# NCU02269, Mitochondrial carnitine/acylcarnitine carrier protein in Neurospora crassa [Q7S597]

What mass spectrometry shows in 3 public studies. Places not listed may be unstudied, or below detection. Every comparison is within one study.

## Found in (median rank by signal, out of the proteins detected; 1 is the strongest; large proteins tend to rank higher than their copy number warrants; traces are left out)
  mycelium  no. 1200 of 3600 (1 study)
  cultured cells  no. 1400 of 3200 (2 studies, 1100 to 1700)
  conidia  no. 1800 of 3600 (1 study)